**Pmch Pro-MCH, Mus musculus**

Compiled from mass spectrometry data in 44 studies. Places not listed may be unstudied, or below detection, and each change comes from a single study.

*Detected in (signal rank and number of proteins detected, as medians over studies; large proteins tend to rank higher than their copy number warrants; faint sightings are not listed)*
cerebrospinal fluid	rank 130 of 1100 (7 studies, 120 to 400)
hypothalamus	rank 1600 of 5000 (8 studies, middle half 1400 to 1800)
cortex	rank 1900 of 6700 (1 study)
hippocampus	rank 2500 of 5100 (6 studies, 42 to 4800)
brain	rank 3300 of 6700 (15 studies, middle half 3100 to 3700)
cerebral cortex	rank 4000 of 7200 (3 studies, 3400 to 5700)
thalamus	rank 4400 of 8800 (1 study)
astrocytes	rank 4200 of 6200 (1 study)
striatum	rank 4300 of 6500 (3 studies, 3400 to 5900)

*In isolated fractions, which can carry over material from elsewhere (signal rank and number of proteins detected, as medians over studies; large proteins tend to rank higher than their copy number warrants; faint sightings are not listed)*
brain, peptide fraction (molecular weight cut-off filtrate)	rank 85 of 630 (1 study)